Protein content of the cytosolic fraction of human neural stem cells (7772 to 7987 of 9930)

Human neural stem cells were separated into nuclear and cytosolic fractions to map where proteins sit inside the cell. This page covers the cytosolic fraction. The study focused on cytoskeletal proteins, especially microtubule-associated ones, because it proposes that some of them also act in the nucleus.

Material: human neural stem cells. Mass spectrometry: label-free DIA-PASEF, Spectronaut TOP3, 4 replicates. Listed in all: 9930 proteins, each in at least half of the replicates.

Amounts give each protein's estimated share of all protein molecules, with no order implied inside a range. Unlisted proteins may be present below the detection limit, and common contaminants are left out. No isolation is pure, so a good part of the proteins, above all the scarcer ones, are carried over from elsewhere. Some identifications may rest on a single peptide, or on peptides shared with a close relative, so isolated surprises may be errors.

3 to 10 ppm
Arf-GAP with coiled-coil, ANK repeat and PH domain-containing protein 3 (ACAP3) [Q96P50]; Activin receptor type-1B (ACVR1B) [P36896]: annotated in: cell membrane; Polyunsaturated fatty acid lipoxygenase ALOX15 (ALOX15) [P16050]: annotated in: cytoplasm and cytosol; Ankyrin repeat domain-containing protein 49 (ANKRD49) [Q8WVL7]: annotated in: nucleus; Ankyrin repeat domain-containing protein 50 (ANKRD50) [Q9ULJ7]: annotated in: endosome; Amyloid-beta A4 precursor protein-binding family A member 1 (APBA1) [Q02410]: annotated in: cytoplasm and perinuclear region; Apoptosis-resistant E3 ubiquitin protein ligase 1 (AREL1) [O15033]; Putative Polycomb group protein ASXL2 (ASXL2) [Q76L83]: annotated in: nucleus; ATPase family AAA domain-containing protein 2 (ATAD2) [Q6PL18]: annotated in: nucleus; Ubiquitin-like-conjugating enzyme ATG10 (ATG10) [Q9H0Y0]: annotated in: cytoplasm; Phospholipid-transporting ATPase IA (ATP8A1) [Q9Y2Q0]: annotated in: cytoplasmic vesicle and secretory vesicle; Bcl-2-like protein 2 (BCL2L2) [Q92843]: annotated in: mitochondrion; BTB/POZ domain-containing protein 1 (BTBD1) [Q9H0C5]: annotated in: cytoplasm; UPF0547 protein C16orf87 (C16orf87) [Q6PH81]; Cell adhesion molecule 3 (CADM3) [Q8N126]: annotated in: cell membrane and cell junction; Calcium-dependent secretion activator 1 (CADPS) [Q9ULU8]: annotated in: synapse and cytoplasmic vesicle; Cytosolic arginine sensor for mTORC1 subunit 1 (CASTOR1) [Q8WTX7]: annotated in: cytoplasm and cytosol; Voltage-dependent calcium channel beta subunit-associated regulatory protein (CBARP) [Q8N350]: annotated in: cytoplasmic vesicle and secretory vesicle; Coiled-coil domain-containing protein 138 (CCDC138) [Q96M89]; Coiled-coil domain-containing protein 144A (CCDC144A) [A2RUR9]; Coiled-coil domain-containing protein 171 (CCDC171) [Q6TFL3]; Centrosomal protein CCDC61 (CCDC61) [Q9Y6R9]: annotated in: cytoplasm and cytoskeleton; G1/S-specific cyclin-E1 (CCNE1) [P24864]: annotated in: nucleus; Cerebellar degeneration-related protein 2 (CDR2) [Q01850]; Centromere protein C (CENPC) [Q03188]: annotated in: nucleus and chromosome; Centrosomal protein 20 (CEP20) [Q96NB1]: annotated in: cytoplasm and cytoskeleton; Cholinephosphotransferase 1 (CHPT1) [Q8WUD6]: annotated in: Golgi; Corepressor interacting with RBPJ 1 (CIR1) [Q86X95]: annotated in: nucleus and cytoplasm; Dual specificity protein kinase CLK3 (CLK3) [P49761]: annotated in: nucleus and cytoplasm.
CKLF-like MARVEL transmembrane domain-containing protein 6 (CMTM6) [Q9NX76]: annotated in: cell membrane and early endosome membrane; Cap-specific mRNA (nucleoside-2'-O-)-methyltransferase 2 (CMTR2) [Q8IYT2]: annotated in: nucleus and cytoplasm; Contactin-2 (CNTN2) [Q02246]: annotated in: cell membrane; Collagen alpha-1(V) chain (COL5A1) [P20908]: annotated in: secreted and extracellular space; Cytochrome c oxidase assembly protein COX11, mitochondrial (COX11) [Q9Y6N1]: annotated in: mitochondrion; Heme A synthase COX15 (COX15) [Q7KZN9]: annotated in: mitochondrion; Ceruloplasmin (CP) [P00450]: annotated in: secreted; Centrosomal P4.1-associated protein (CPAP) [Q9HC77]: annotated in: cytoplasm and cytoskeleton; Chondroitin sulfate N-acetylgalactosaminyltransferase 2 (CSGALNACT2) [Q8N6G5]: annotated in: Golgi; Carboxy-terminal domain RNA polymerase II polypeptide A small phosphatase 1 (CTDSP1) [Q9GZU7]: annotated in: nucleus; Carboxy-terminal domain RNA polymerase II polypeptide A small phosphatase 2 (CTDSP2) [O14595]: annotated in: nucleus; Cytochrome P450 2U1 (CYP2U1) [Q7Z449]: annotated in: endoplasmic reticulum and microsome membrane; DDB1- and CUL4-associated factor 6 (DCAF6) [Q58WW2]: annotated in: nucleus; DNL-type zinc finger protein (DNLZ) [Q5SXM8]: annotated in: mitochondrion; Dolichyldiphosphatase 1 (DOLPP1) [Q86YN1]: annotated in: endoplasmic reticulum; Dual specificity protein phosphatase 6 (DUSP6) [Q16828]: annotated in: cytoplasm; EGF-containing fibulin-like extracellular matrix protein 1 (EFEMP1) [Q12805]: annotated in: secreted and extracellular space; Ephrin-B2 (EFNB2) [P52799]: annotated in: cell membrane and cell junction; Very long chain fatty acid elongase 4 (ELOVL4) [Q9GZR5]: annotated in: endoplasmic reticulum; Ectoderm-neural cortex protein 1 (ENC1) [O14682]: annotated in: nucleus and cytoplasm; Electron transfer flavoprotein regulatory factor 1 (ETFRF1) [Q6IPR1]: annotated in: mitochondrion; Protein NOXP20 (FAM114A1) [Q8IWE2]: annotated in: cytoplasm; Protein FAM221A (FAM221A) [A4D161]; Protein FAM89A (FAM89A) [Q96GI7]; Leucine repeat adapter protein 25 (FAM89B) [Q8N5H3]: annotated in: cytoplasm and cell projection; F-box/WD repeat-containing protein 5 (FBXW5) [Q969U6]: annotated in: cytoplasm; Adrenodoxin, mitochondrial (FDX1) [P10109]: annotated in: mitochondrion; Leucine-rich repeat transmembrane protein FLRT2 (FLRT2) [O43155]: annotated in: cell membrane and endoplasmic reticulum; FERM domain-containing protein 4B (FRMD4B) [Q9Y2L6]: annotated in: cytoplasm and cytoskeleton.
FUN14 domain-containing protein 1 (FUNDC1) [Q8IVP5]: annotated in: mitochondrion; EKC/KEOPS complex subunit GON7 (GON7) [Q9BXV9]: annotated in: nucleus; G patch domain-containing protein 2-like (GPATCH2L) [Q9NWQ4]; Glutamate receptor 1 (GRIA1) [P42261]: annotated in: cell membrane and endoplasmic reticulum; G protein-coupled receptor kinase 6 (GRK6) [P43250]: annotated in: membrane; Transcription factor IIIA (GTF3A) [Q92664]: annotated in: nucleus; 3-hydroxyanthranilate 3,4-dioxygenase (HAAO) [P46952]: annotated in: cytoplasm and cytosol; HUWE1-associated protein modifying stress responses 1 (HAPSTR1) [Q14CZ0]: annotated in: nucleus and cytoplasm; Protein HEG homolog 1 (HEG1) [Q9ULI3]: annotated in: cell membrane and cell junction; Homocysteine-responsive endoplasmic reticulum-resident ubiquitin-like domain member 2 protein (HERPUD2) [Q9BSE4]: annotated in: membrane; Protein-cysteine N-palmitoyltransferase HHAT (HHAT) [Q5VTY9]: annotated in: endoplasmic reticulum and Golgi; Protein HIRA (HIRA) [P54198]: annotated in: nucleus and pml body; Helicase-like transcription factor (HLTF) [Q14527]: annotated in: cytoplasm and nucleus; BLOC-3 complex member HPS1 (HPS1) [Q92902]; Iron-sulfur cluster co-chaperone protein HscB (HSCB) [Q8IWL3]: annotated in: cytoplasm and mitochondrion; Putative hydroxypyruvate isomerase (HYI) [Q5T013]; Islet cell autoantigen 1-like protein (ICA1L) [Q8NDH6]; Protein turtle homolog A (IGSF9) [Q9P2J2]: annotated in: cell membrane and synapse; Inhibitor of growth protein 2 (ING2) [Q9H160]: annotated in: nucleus; Interferon-stimulated 20 kDa exonuclease-like 2 (ISG20L2) [Q9H9L3]: annotated in: nucleus and nucleolus; Inositol-trisphosphate 3-kinase B (ITPKB) [P27987]: annotated in: cytoplasm and cytoskeleton; Tyrosine-protein kinase JAK1 (JAK1) [P23458]: annotated in: endomembrane system; Probable JmjC domain-containing histone demethylation protein 2C (JMJD1C) [Q15652]: annotated in: nucleus; Jerky protein homolog (JRK) [O75564]: annotated in: nucleus; BTB/POZ domain-containing protein KCTD1 (KCTD1) [Q719H9]: annotated in: nucleus; Kin of IRRE-like protein 2 (KIRREL2) [Q6UWL6]: annotated in: cell membrane; Kelch-like protein 13 (KLHL13) [Q9P2N7]; Lethal(3)malignant brain tumor-like protein 2 (L3MBTL2) [Q969R5]: annotated in: nucleus; Serine/threonine-protein kinase LATS2 (LATS2) [Q9NRM7]: annotated in: cytoplasm and cytoskeleton.
Ligand-dependent nuclear receptor corepressor-like protein (LCORL) [Q8N3X6]: annotated in: nucleus; Leptin receptor gene-related protein (LEPROT) [O15243]: annotated in: Golgi and endosome membrane; LETM1 domain-containing protein 1 (LETMD1) [Q6P1Q0]: annotated in: mitochondrion and nucleus; LIM/homeobox protein Lhx5 (LHX5) [Q9H2C1]: annotated in: nucleus; Lysosomal cobalamin transport escort protein LMBD1 (LMBRD1) [Q9NUN5]: annotated in: endoplasmic reticulum and lysosome; Lumican (LUM) [P51884]: annotated in: secreted and extracellular space; Lymphocyte antigen 6H (LY6H) [O94772]: annotated in: cell membrane; Leucine-zipper-like transcriptional regulator 1 (LZTR1) [Q8N653]: annotated in: endomembrane system and recycling endosome; Macoilin (MACO1) [Q8N5G2]: annotated in: nucleus and cell projection; Mastermind-like protein 3 (MAML3) [Q96JK9]: annotated in: nucleus; Amine oxidase [flavin-containing] B (MAOB) [P27338]: annotated in: mitochondrion; E3 ubiquitin-protein ligase MARCHF7 (MARCHF7) [Q9H992]: annotated in: cytoplasm; Microtubule-associated serine/threonine-protein kinase 1 (MAST1) [Q9Y2H9]: annotated in: cell membrane and cytoplasm; Mitochondrial calcium uniporter regulator 1 (MCUR1) [Q96AQ8]: annotated in: mitochondrion; Methionine aminopeptidase 1D, mitochondrial (METAP1D) [Q6UB28]: annotated in: mitochondrion; MHC class I polypeptide-related sequence A (MICA) [Q29983]: annotated in: cell membrane and cytoplasm; Protein ENL (MLLT1) [Q03111]: annotated in: nucleus; Matrix metalloproteinase-14 (MMP14) [P50281]: annotated in: cell membrane and melanosome; Mannose-P-dolichol utilization defect 1 protein (MPDU1) [O75352]: annotated in: membrane; Myosin regulatory light chain 12B (MYL12B) [O14950]; Unconventional myosin-Vb (MYO5B) [Q9ULV0]: annotated in: cytoplasm; Neuron navigator 2 (NAV2) [Q8IVL1]: annotated in: nucleus; Neurocan core protein (NCAN) [O14594]: annotated in: secreted; F-box only protein 50 (NCCRP1) [Q6ZVX7]: annotated in: cytoplasm; Neuronal growth regulator 1 (NEGR1) [Q7Z3B1]: annotated in: cell membrane; Uncharacterized protein NKAPD1 (NKAPD1) [Q6ZUT1]; NF-kappa-B inhibitor-interacting Ras-like protein 1 (NKIRAS1) [Q9NYS0]: annotated in: cytoplasm; Protein NPAT (NPAT) [Q14207]: annotated in: nucleus and cajal body; Nuclear receptor-interacting protein 1 (NRIP1) [P48552]: annotated in: nucleus.
Endonuclease III-like protein 1 (NTHL1) [P78549]: annotated in: nucleus and mitochondrion; NTF2-related export protein 2 (NXT2) [Q9NPJ8]: annotated in: nucleus and cytoplasm; Homeobox protein OTX2 (OTX2) [P32243]: annotated in: nucleus; P2X purinoceptor 4 (P2RX4) [Q99571]: annotated in: cell membrane and lysosome; Platelet-activating factor acetylhydrolase 2, cytoplasmic (PAFAH2) [Q99487]: annotated in: cytoplasm and membrane; Protocadherin-1 (PCDH1) [Q08174]: annotated in: cell junction and cell membrane; E3 ubiquitin-protein ligase pellino homolog 1 (PELI1) [Q96FA3]: annotated in: chromosome; Protein PET117 homolog, mitochondrial (PET117) [Q6UWS5]: annotated in: mitochondrion; Peroxisome assembly protein 26 (PEX26) [Q7Z412]: annotated in: peroxisome; Protein-glucosylgalactosylhydroxylysine glucosidase (PGGHG) [Q32M88]; Phytanoyl-CoA dioxygenase domain-containing protein 1 (PHYHD1) [Q5SRE7]; Phosphatidylinositol 3-kinase regulatory subunit alpha (PIK3R1) [P27986]; Pleckstrin homology domain-containing family J member 1 (PLEKHJ1) [Q9NW61]; Phospholipid phosphatase 1 (PLPP1) [O14494]: annotated in: cell membrane and apical cell membrane; Phospholipid scramblase 3 (PLSCR3) [Q9NRY6]: annotated in: mitochondrion and nucleus; Centrosomal protein POC5 (POC5) [Q8NA72]: annotated in: cytoplasm and cytoskeleton; DNA polymerase kappa (POLK) [Q9UBT6]: annotated in: nucleus; DNA-directed DNA/RNA polymerase mu (POLM) [Q9NP87]: annotated in: nucleus; Protein phosphatase 1 regulatory subunit 35 (PPP1R35) [Q8TAP8]: annotated in: cytoplasm and cytoskeleton; Serine/threonine-protein phosphatase 2A regulatory subunit B'' subunit beta (PPP2R3B) [Q9Y5P8]: annotated in: nucleus; Protein arginine N-methyltransferase 2 (PRMT2) [P55345]: annotated in: cytoplasm and nucleus; Proline dehydrogenase 1, mitochondrial (PRODH) [O43272]: annotated in: mitochondrion; Presenilin-2 (PSEN2) [P49810]: annotated in: endoplasmic reticulum and Golgi; Protein tyrosine phosphatase type IVA 1 (PTP4A1) [Q93096]: annotated in: cell membrane and early endosome; Peroxisomal membrane protein 4 (PXMP4) [Q9Y6I8]: annotated in: peroxisome; Pyridine nucleotide-disulfide oxidoreductase domain-containing protein 2 (PYROXD2) [Q8N2H3]: annotated in: mitochondrion; R3H domain-containing protein 4 (R3HDM4) [Q96D70]: annotated in: nucleus; Rap1 GTPase-activating protein 1 (RAP1GAP) [P47736]: annotated in: Golgi; Retinoid-binding protein 7 (RBP7) [Q96R05]: annotated in: cytoplasm.
RING finger and CHY zinc finger domain-containing protein 1 (RCHY1) [Q96PM5]: annotated in: nucleus and cytoplasm; RELT-like protein 1 (RELL1) [Q8IUW5]: annotated in: cell membrane; RING finger protein 141 (RNF141) [Q8WVD5]: annotated in: membrane; RING finger protein 145 (RNF145) [Q96MT1]: annotated in: endoplasmic reticulum; Roundabout homolog 2 (ROBO2) [Q9HCK4]: annotated in: membrane; Ras-related GTP-binding protein B (RRAGB) [Q5VZM2]: annotated in: cytoplasm and lysosome; Retinoic acid receptor RXR-alpha (RXRA) [P19793]: annotated in: nucleus and cytoplasm; S100P-binding protein (S100PBP) [Q96BU1]: annotated in: nucleus; Sal-like protein 1 (SALL1) [Q9NSC2]: annotated in: nucleus; Sterile alpha motif domain-containing protein 14 (SAMD14) [Q8IZD0]; SEC14-like protein 2 (SEC14L2) [O76054]: annotated in: cytoplasm and nucleus; Semaphorin-4F (SEMA4F) [O95754]: annotated in: cell membrane and postsynaptic density; Semaphorin-5A (SEMA5A) [Q13591]: annotated in: membrane; Sentrin-specific protease 5 (SENP5) [Q96HI0]: annotated in: nucleus and nucleolus; Leukocyte elastase inhibitor (SERPINB1) [P30740]: annotated in: secreted and cytoplasm; Shugoshin 1 (SGO1) [Q5FBB7]: annotated in: nucleus and chromosome; Small G protein signaling modulator 3 (SGSM3) [Q96HU1]: annotated in: cytoplasm; SH3 and multiple ankyrin repeat domains protein 2 (SHANK2) [Q9UPX8]: annotated in: apical cell membrane and cytoplasm; E3 ubiquitin-protein ligase SIAH1 (SIAH1) [Q8IUQ4]: annotated in: cytoplasm and nucleus; Solute carrier family 12 member 6 (SLC12A6) [Q9UHW9]: annotated in: cell membrane and basolateral cell membrane; Solute carrier family 26 member 6 (SLC26A6) [Q9BXS9]: annotated in: cell membrane and apical cell membrane; Solute carrier family 66 member 2 (SLC66A2) [Q8N2U9]: annotated in: membrane; Sodium- and chloride-dependent glycine transporter 1 (SLC6A9) [P48067]: annotated in: cell membrane; SLIT and NTRK-like protein 5 (SLITRK5) [O94991]: annotated in: membrane; Transcription factor Sp1 (SP1) [P08047]: annotated in: nucleus and cytoplasm; Msx2-interacting protein (SPEN) [Q96T58]: annotated in: nucleus; Signal peptide peptidase-like 3 (SPPL3) [Q8TCT6]: annotated in: endoplasmic reticulum and Golgi; Sulfiredoxin-1 (SRXN1) [Q9BYN0]: annotated in: cytoplasm; Store-operated calcium entry regulator STIMATE (STIMATE) [Q86TL2]: annotated in: endoplasmic reticulum.
Transmembrane anterior posterior transformation protein 1 homolog (TAPT1) [Q6NXT6]: annotated in: cytoplasm and cytoskeleton; TBCC domain-containing protein 1 (TBCCD1) [Q9NVR7]: annotated in: cytoplasm and cytoskeleton; Transcription elongation factor A protein-like 5 (TCEAL5) [Q5H9L2]: annotated in: nucleus; Transcriptional enhancer factor TEF-5 (TEAD3) [Q99594]: annotated in: nucleus; Tubulin epsilon and delta complex protein 1 (TEDC1) [Q86SX3]: annotated in: cell projection and cilium; Mitochondrial import inner membrane translocase subunit Tim10 B (TIMM10B) [Q9Y5J6]: annotated in: mitochondrion; Mitochondrial import inner membrane translocase subunit Tim9 (TIMM9) [Q9Y5J7]: annotated in: mitochondrion; Transmembrane protein 106C (TMEM106C) [Q9BVX2]: annotated in: endoplasmic reticulum and membrane; Transmembrane protein 115 (TMEM115) [Q12893]: annotated in: Golgi; Transmembrane protein 132B (TMEM132B) [Q14DG7]: annotated in: membrane; Transmembrane protein 163 (TMEM163) [Q8TC26]: annotated in: cytoplasmic vesicle and secretory vesicle; Transmembrane protein 209 (TMEM209) [Q96SK2]: annotated in: membrane and nucleus; Transmembrane protein 237 (TMEM237) [Q96Q45]: annotated in: membrane and cell projection; Transmembrane protein with metallophosphoesterase domain (TMPPE) [Q6ZT21]: annotated in: membrane; Two pore channel protein 1 (TPCN1) [Q9ULQ1]: annotated in: lysosome and endosome membrane; Tubulin polyglutamylase complex subunit 1 (TPGS1) [Q6ZTW0]: annotated in: cytoplasm and cytoskeleton; Tubulin polyglutamylase complex subunit 2 (TPGS2) [Q68CL5]: annotated in: cytoplasm and cytoskeleton; E3 ubiquitin-protein ligase TRAF7 (TRAF7) [Q6Q0C0]: annotated in: cytoplasmic vesicle and cytoplasm; E3 ubiquitin-protein ligase TRIM9 (TRIM9) [Q9C026]: annotated in: cytoplasm and cell projection; tRNA (uracil-5-)-methyltransferase homolog B (TRMT2B) [Q96GJ1]: annotated in: mitochondrion; Tetratricopeptide repeat protein 31 (TTC31) [Q49AM3]; Thioredoxin domain-containing protein 11 (TXNDC11) [Q6PKC3]: annotated in: endoplasmic reticulum; Ubiquitin-protein ligase E3B (UBE3B) [Q7Z3V4]: annotated in: postsynaptic density; Ubiquitin domain-containing protein 1 (UBTD1) [Q9HAC8]; Ubiquitin-conjugating enzyme E2 variant 3 (UEVLD) [Q8IX04]; UDP-glucuronosyltransferase 3A2 (UGT3A2) [Q3SY77]: annotated in: membrane; Upstream stimulatory factor 1 (USF1) [P22415]: annotated in: nucleus; Ubiquitin carboxyl-terminal hydrolase 40 (USP40) [Q9NVE5]; Vesicle-associated membrane protein 8 (VAMP8) [Q9BV40]: annotated in: lysosome and early endosome membrane.
Protein N-lysine methyltransferase METTL21D (VCPKMT) [Q9H867]: annotated in: cytoplasm; Xylosyltransferase 1 (XYLT1) [Q86Y38]: annotated in: Golgi and secreted; YY1-associated protein 1 (YY1AP1) [Q9H869]: annotated in: cytoplasm and nucleus; Zinc finger CCHC domain-containing protein 7 (ZCCHC7) [Q8N3Z6]: annotated in: nucleus and nucleolus; Zinc finger protein 280C (ZNF280C) [Q8ND82]: annotated in: nucleus; Zinc finger protein 3 (ZNF3) [P17036]: annotated in: nucleus; Cytoplasmic 60S subunit biogenesis factor ZNF622 (ZNF622) [Q969S3]: annotated in: cytoplasm and nucleus; Zinc finger protein 628 (ZNF628) [Q5EBL2]: annotated in: nucleus; Zinc finger protein 687 (ZNF687) [Q8N1G0]: annotated in: cytoplasm and nucleus; Endothelial zinc finger protein induced by tumor necrosis factor alpha (ZNF71) [Q9NQZ8]: annotated in: nucleus; Zinc finger protein 90 (ZNF90) [Q03938]: annotated in: nucleus; Zinc finger and SCAN domain-containing protein 25 (ZSCAN25) [Q6NSZ9]: annotated in: nucleus; Zinc finger protein ZXDC (ZXDC) [Q2QGD7]: annotated in: nucleus.